SEC16B – Protein transport protein Sec16B, Homo sapiens

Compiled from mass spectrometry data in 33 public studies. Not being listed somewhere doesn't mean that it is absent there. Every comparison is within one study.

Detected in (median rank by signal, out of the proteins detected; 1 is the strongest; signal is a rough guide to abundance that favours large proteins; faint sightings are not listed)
- jejunal enterocytes [no. 2000 of 6200 (1 study)]
- liver spheroids [no. 2300 of 5900 (1 study)]
- jejunal mucosa [no. 2400 of 6400 (1 study)]
- hepatocytes [no. 2000 of 4300 (6 studies, 1600 to 2400)]
- hepatocyte spheroids [no. 2000 of 3700 (1 study)]
- exocrine pancreas [no. 2800 of 6700 (1 study)]
- liver [no. 3000 of 5000 (12 studies, middle half 2800 to 3300)]
- anterior lens capsule [no. 3200 of 5500 (1 study)]
- primary hepatocytes [no. 3200 of 5400 (2 studies)]
- metastatic pancreatic ductal adenocarcinoma tumor [no. 3700 of 7000 (1 study)]
- Huh1 cells [no. 3400 of 5900 (2 studies, 2300 to 4600)]
- articular chondrocytes [no. 4700 of 7200 (1 study)]

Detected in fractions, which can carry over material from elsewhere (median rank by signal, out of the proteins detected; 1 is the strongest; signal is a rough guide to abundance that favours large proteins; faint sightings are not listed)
- liver, microsomes [no. 850 of 3800 (1 study)]

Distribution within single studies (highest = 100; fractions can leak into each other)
- hepatocytes 100, Kupffer cells 1

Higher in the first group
- human Calu-3 lung adenocarcinoma cells; ancestral SARS-CoV-2 (3 days) vs UV-inactivated ancestral virus: 1.6-fold (n=3)
- human Calu-3 lung adenocarcinoma cells; ancestral SARS-CoV-2 (3 days) vs not infected: 1.6-fold (n=3)
- human Calu-3 lung adenocarcinoma cells; alpha variant SARS-CoV-2 (3 days) vs not infected: 1.4-fold (n=3)
- human Calu-3 lung adenocarcinoma cells; ancestral SARS-CoV-2 (7 days) vs UV-inactivated ancestral virus: 1.5-fold (n=3); this study has 2 more such comparisons
- human Huh7 hepatoma cells; 10 mM FAC vs untreated: 1.5-fold (n=4)
- human IMR90 lung fibroblasts; replicative senescence vs proliferative cells: quantified only in Senescent (n=4)
- liver tissue from patients with hepatocellular carcinoma; hepatocellular carcinoma tumor vs adjacent non-tumor tissue: 1.6-fold (n=124)
- human NCI-H1944 lung adenocarcinoma cells; IFN-γ (24 h) vs no IFN-γ, both with negative control siRNA: 1.3-fold (n=3)
- human NCI-H1944 lung adenocarcinoma cells; IFN-γ (24 h) vs no IFN-γ, both with PTP4A1 siRNA: 1.6-fold (n=3)
- human NCI-H1944 lung adenocarcinoma cells; IFN-γ (48 h) vs no IFN-γ, both with PTP4A1 siRNA: 1.4-fold (n=3)
- tissue-engineered human veins; reconditioning with whole blood vs decellularized: 1.9-fold (n=15)

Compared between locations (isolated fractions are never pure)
- Homo sapiens; hepatic stellate cells vs hepatocytes: quantified only in Hepatocytes (n=3)
- Homo sapiens; liver sinusoidal endothelial cells vs hepatocytes: quantified only in Hepatocytes (n=3)